pfpI (Protease PfpI), Pseudomonas aeruginosa [Q9I6D8]

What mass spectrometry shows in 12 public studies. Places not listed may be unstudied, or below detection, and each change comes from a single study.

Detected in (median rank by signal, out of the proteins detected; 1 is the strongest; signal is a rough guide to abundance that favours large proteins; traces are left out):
* cultured cells [no. 830 of 2900 (10 studies, middle half 510 to 1000)]
* pellicle biofilm [no. 850 of 1800 (1 study)]

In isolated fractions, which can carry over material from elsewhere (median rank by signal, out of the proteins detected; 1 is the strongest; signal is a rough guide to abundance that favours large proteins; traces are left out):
* cultured cells, cell surface [no. 210 of 930 (1 study)]

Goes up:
* hydrogen peroxide (2 h) vs untreated 2 h control — Pseudomonas aeruginosa clinical isolate LESB58 grown in cation-adjusted Mueller-Hinton broth — 2-fold (n=4)
* hydrogen peroxide (2 h) vs untreated 2 h control — Pseudomonas aeruginosa clinical isolate LESlike1 grown in cation-adjusted Mueller-Hinton broth — 1.8-fold (n=4)

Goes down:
* oxaborole-resistant mutant 10 vs wild type — Pseudomonas aeruginosa cultured in LB medium to early stationary phase — 1.5-fold (n=4)
* oxaborole-resistant mutant 11 vs wild type — Pseudomonas aeruginosa cultured in LB medium to early stationary phase — 1.9-fold (n=4)
* nutrient-replete growth vs 48 h nitrogen starvation — Pseudomonas aeruginosa UCBPP-PA14 cells in MOPS minimal medium — 8.8-fold (n=4)

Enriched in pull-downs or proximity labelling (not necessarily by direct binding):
* heme probe IW02 vs DMSO — probe-labelled, biotin-enriched proteins from Pseudomonas aeruginosa PAO1 cells — 3.2-fold (n=4)